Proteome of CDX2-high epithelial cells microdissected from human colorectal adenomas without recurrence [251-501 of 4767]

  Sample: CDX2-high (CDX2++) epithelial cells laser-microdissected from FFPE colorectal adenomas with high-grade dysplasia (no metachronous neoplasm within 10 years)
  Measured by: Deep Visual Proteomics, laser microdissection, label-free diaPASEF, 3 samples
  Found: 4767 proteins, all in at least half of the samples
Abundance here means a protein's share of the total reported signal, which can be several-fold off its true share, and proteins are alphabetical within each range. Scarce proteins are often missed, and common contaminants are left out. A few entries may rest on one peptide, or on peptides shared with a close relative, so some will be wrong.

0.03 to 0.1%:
  A0A1B0GU03 (Cathepsin D)
  ABHD11
  ACADM
  ACADVL
  ACO2
  ACP1
  ACTN1
  ACTR3
  AGAP2
  AHNAK
  AKR1A1
  ALDH1B1
  ALDH7A1
  ANP32A
  ANXA11
  APMAP
  ARF4
  ARFIP1
  ARHGDIA
  ARPC2
  ASS1
  ATIC
  ATP2A2
  ATP5F1D
  ATP5ME
  ATP5MF-PTCD1
  ATP5PD
  BDH1
  CALR
  CAND1
  CAP1
  CAPG
  CAPN1
  CAPZA1
  CAPZB
  CBR1
  CCAR2
  CCT2
  CCT4
  CCT6A
  CDH1
  CHDH
  CKAP4
  CMPK1
  CNDP2
  CNN2
  COL8A2
  COPA
  CORO1B
  COX4I1
  COX5A
  COX5B
  CPNE3
  CSE1L
  CTNNA1
  CTNND1
  CYCS
  CYFIP1
  CYP7B1
  DDX1
  DEK
  DHX15
  DLD
  DLST
  DSG2
  ECHS1
  ECI1
  EEF1B2
  EIF4G1
  ELAVL1
  EPB41L2
  EPCAM
  EPPK1
  ERP44
  ETFA
  EZR
  FASN
  FH
  FLNB
  FUBP1
  FUBP3
  FUS
  GDI1
  GDI2
  GFUS
  GLO1
  GLOD4
  GLUD1
  GNAI3
  GPA33
  GSN
  GSPT1
  GSS
  GSTK1
  GSTO1
  GSTP1
  HADHB
  HDHD3
  HK1
  HLA-A
  HNRNPA3
  HNRNPDL
  HNRNPF
  HSD17B10
  HSPA2
  IARS1
  ILF3
  IMMT
  ITGA6
  ITPRID1
  JUP
  KHDRBS1
  KPNB1
  LAMP1
  LBR
  LCN2
  LCP1
  LRIG1
  LRPPRC
  LRRC59
  LSM3
  LYZ
  MACROH2A1
  MAGT1
  MAPK1
  MAPRE1
  MAT2A
  MAT2B
  MCM3
  MCU
  MGST2
  MPST
  MYL12A
  MYO1D
  NACA
  NAMPT
  NAP1L4
  NCOA5
  NIPSNAP2
  NME1
  NOP56
  NOP58
  NUP93
  OGDHL
  PABPC1
  PAFAH1B3
  PAICS
  PARK7
  PCBP1
  PCBP2
  PCK2
  PDCD4
  PDCD6IP
  PDHA1
  PDXDC1
  PGLS
  PGRMC1
  PKP3
  PLP2
  POF1B
  POLE2
  POTEF
  POTEI
  PPP2R1A
  PPP3CC
  PRDX2
  PREP
  PRKAR2A
  PRMT1
  PSMA1
  PSMA5
  PSMA7
  PSMB1
  PSMB4
  PSMB6
  PSMC1
  PSMD11
  PSME1
  PTGES3
  PYGM
  QARS1
  RAB10
  RAB14
  RAB25
  RAB7A
  RARS1
  RBM14
  RBM39
  RBMX
  RCC1
  RNPEP
  RPL14
  RPL19
  RPL22
  RPL26
  RPL27
  RPL29
  RPL35
  RPL4
  RPL7A
  RPL9
  RPLP0
  RPLP2
  RPN2
  RPS11
  RPS13
  RPS19
  RPS28
  RPS3A
  RPS5
  RRBP1
  RUVBL2
  S100A11
  SARNP
  SERINC3
  SERPINB8
  SF3B3
  SHANK2
  SLC25A24
  SNRPD2
  SOD2
  SRRM2
  SSR1
  SUB1
  SUCLG2
  SURF4
  TFAM
  TMEM109
  TMPO
  TPM1
  TRAP1
  TSPAN8
  TUBB1
  UACA
  UBA1
  UBE2V2
  UGDH
  VARS1
  VASP
  VCL
  VCP
  VIL1
  VPS26A
  VPS35
  WDR1
  XRCC6
  YWHAB
  YWHAG
  YWHAH
  YWHAQ
  ZMYM6